Gallus gallus LARP4B – HTH La-type RNA-binding domain-containing protein

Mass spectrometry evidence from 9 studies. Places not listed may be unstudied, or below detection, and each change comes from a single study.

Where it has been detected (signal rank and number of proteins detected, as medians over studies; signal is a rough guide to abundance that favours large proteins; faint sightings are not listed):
- bursa of Fabricius (Gallus gallus with Reticuloendotheliosis virus)  #630 of 5600 (1 study)
- DT40 cells  #1200 of 5100 (2 studies, 1100 to 1300)
- brain  #2000 of 6300 (1 study)
- liver  #1800 of 5300 (1 study)
- midbrain  #2500 of 5800 (1 study)
- chondrogenic micromass culture  #2900 of 5900 (1 study)

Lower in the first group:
- chondrogenic micromass cultures from chicken embryonic limb bud chondroprogenitor cells | day 15 vs day 1 of chondrogenic culture | 1.7-fold (n=3)
- chondrogenic micromass cultures from chicken embryonic limb bud chondroprogenitor cells | day 6 vs day 1 of chondrogenic culture | 1.9-fold (n=3)

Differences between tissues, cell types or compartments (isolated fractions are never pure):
- Gallus gallus embryo cells | migrasomes (collagen) vs cell body | 1.7-fold lower (n=3)
- Gallus gallus embryo cells | migrasomes (trypsin) vs cell body | 1.8-fold lower (n=2)

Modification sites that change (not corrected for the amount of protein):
- S868+S870 phosphorylation (A0A1D5P0V9): chicken embryos (blastoderm) | 4 h incubation at 37.8 °C vs diapause | 1.7-fold higher (n=3)